**Homo sapiens Proline-rich protein 9 (PRR9) [Q5T870]**

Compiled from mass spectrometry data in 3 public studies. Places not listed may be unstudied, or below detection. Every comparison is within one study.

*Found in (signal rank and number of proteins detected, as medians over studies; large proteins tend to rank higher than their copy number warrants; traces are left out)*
  HaCaT cells (Homo sapiens with Human alphaherpesvirus 1)	no. 3600 of 5800 (1 study)
  HaCaT cells	no. 3600 of 5800 (1 study)
  head and neck squamous cell carcinoma tumor	no. 6100 of 9200 (1 study)

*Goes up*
  human HT-1080 fibrosarcoma cells; elesclomol with CuCl2 vs vehicle (DMSO): 2.2-fold (n=3)

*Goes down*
  human HT-1080 fibrosarcoma cells; RSL3 vs vehicle (DMSO): 1.5-fold (n=3)